Title: Macaca mulatta GMFB, Glia maturation factor

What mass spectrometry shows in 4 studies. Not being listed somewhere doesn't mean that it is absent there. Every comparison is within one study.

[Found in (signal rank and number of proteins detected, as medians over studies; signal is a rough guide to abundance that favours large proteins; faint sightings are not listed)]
* superior temporal gyrus: rank 440 of 6000 (1 study)
* frontal pole: rank 460 of 6000 (1 study)
* hypothalamus: rank 540 of 6100 (1 study)
* hippocampus: rank 650 of 5800 (1 study)
* dorsolateral prefrontal cortex: rank 310 of 1100 (1 study)
* skeletal muscle: rank 450 of 2000 (1 study)
* lung: rank 840 of 6200 (1 study)
* entorhinal cortex: rank 440 of 1300 (1 study)
* supramarginal gyrus: rank 1000 of 6200 (1 study)
* fallopian tube: rank 1200 of 6400 (1 study)
* pituitary gland: rank 1400 of 7200 (1 study)
* ovary: rank 1200 of 4400 (1 study)
* primary visual cortex: rank 630 of 1200 (1 study)
* kidney: rank 1700 of 5900 (1 study)
* thyroid gland: rank 1600 of 5000 (1 study)
* cecum: rank 1900 of 6500 (1 study)
* spleen: rank 1900 of 6400 (1 study)
* femoral vein: rank 1400 of 3300 (1 study)
* aortic arch: rank 1800 of 4800 (1 study)
* adrenal gland: rank 2200 of 7100 (1 study)
* thymus: rank 2200 of 6800 (1 study)
* uterus: rank 1900 of 4800 (1 study)
* duodenum: rank 2200 of 5900 (1 study)
* carotid artery: rank 2000 of 4500 (1 study)
* femoral artery: rank 1800 of 3500 (1 study)
* stomach: rank 2500 of 6600 (1 study)
* heart: rank 2000 of 3300 (1 study)
* liver: rank 2400 of 4900 (1 study)
* pancreas: rank 2600 of 5300 (1 study)

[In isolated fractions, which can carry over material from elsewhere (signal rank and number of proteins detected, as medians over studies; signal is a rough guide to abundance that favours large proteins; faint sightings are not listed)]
* prefrontal cortex, heat-stable fraction: rank 320 of 1200 (1 study)

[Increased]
* gestation day 110 vs day 85 — albumin-depleted amniotic fluid from pregnant rhesus macaques — 1.5× (n=7)
* gestation day 135 vs day 85 — albumin-depleted amniotic fluid from pregnant rhesus macaques — 1.6× (n=7)